== Polar metabolites in the brain of 3-month-old male C57BL/6N mice ==

Whole brains from young adult male C57BL/6NCrl mice were snap-frozen and extracted in cold methanol–water. Polar metabolites were then quantified with a targeted negative-mode triple-quadrupole LC-MS/MS panel of known compounds.

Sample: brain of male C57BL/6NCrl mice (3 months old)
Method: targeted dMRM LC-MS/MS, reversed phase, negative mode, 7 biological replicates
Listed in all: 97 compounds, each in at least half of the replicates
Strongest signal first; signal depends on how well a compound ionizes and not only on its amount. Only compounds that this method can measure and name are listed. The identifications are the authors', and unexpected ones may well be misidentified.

1. N-Acetylaspartic acid
2. Malic acid
3. Glycerol 3-phosphate
4. Glutathione
5. Succinic acid
6. Glutamic acid
7. AMP or dGMP
8. N-Acetylaspartylglutamic acid
9. Aspartic acid
10. Taurine
11. Citramalic acid or 2-Hydroxyglutaric acid
12. UDP-glucose or UDP-galactose
13. NAD+
14. Citric acid or Isocitric acid
15. Glutathione disulfide
16. UMP
17. Creatine
18. Lactic acid
19. myo-Inositol
20. UDP-N-acetylglucosamine
21. Phosphoethanolamine
22. Uridine
23. IMP
24. N-Acetylglutamic acid
25. Pantothenic acid
26. Homocitric acid
27. dGTP or ATP
28. Glutamine
29. Phenylalanine
30. CMP
31. Glucose 1-phosphate or Glucose 6-phosphate or Fructose 6-phosphate
32. dTDP
33. 3-Hydroxybutyric acid
34. Hypoxanthine
35. dGDP or ADP
36. Sedoheptulose 7-phosphate
37. Aconitic acid
38. Adenylosuccinic acid
39. Xanthine
40. cAMP
41. Tryptophan
42. Malonic acid
43. Tyrosine
44. 2-Aminoadipic acid
45. N-Acetylneuraminic acid
46. Phosphoenolpyruvic acid
47. Methionine
48. Uracil
49. gamma-Glutamylcysteine
50. Ribose 5-phosphate or Xylulose 5-phosphate or Arabinose 5-phosphate
51. Serine
52. N-Acetylglucosamine 6-phosphate or N-Acetylglucosamine 1-phosphate
53. NADH
54. Coenzyme A
55. Fructose 1,6-bisphosphate
56. Adenine
57. Threonine
58. Sphinganine
59. Adipic acid or Methylglutaric acid or 2,2-Dimethylsuccinic acid
60. Itaconic acid
61. Glyceric acid
62. 3-Methylpyruvic acid
63. 5'-Methylthioadenosine
64. ITP
65. IDP
66. Carbamoylaspartic acid
67. Xanthosine
68. S-Adenosylhomocysteine
69. GDP
70. Galactonic acid or Gluconic acid
71. Pyruvic acid
72. Pyridoxal 5'-phosphate
73. UDP
74. Histidine
75. Salicylic acid
76. Pyridoxal
77. GTP
78. NADP+
79. Creatinine
80. Maleic acid
81. GABA
82. Asparagine
83. FAD
84. 5-Hydroxyindoleacetic acid
85. Arginine
86. Thiamine
87. 2-Oxovaleric acid
88. dCMP
89. 4-Hydroxybenzoic acid
90. Argininosuccinic acid
91. Deoxyuridine
92. Cystathionine
93. trans-4-Hydroxyproline
94. Leucine or Isoleucine
95. NADPH
96. Proline
97. 4-Aminobenzoic acid

N-acetylaspartic acid, a compound made mainly by neurons, leads the list by a wide margin, and the neuropeptide N-acetylaspartylglutamate is also high, both hallmarks of nervous tissue. Glutamate, glutathione and TCA-cycle acids follow. GABA is detected only at low rank, most likely because it responds poorly in negative mode, so ranks between compounds are approximate.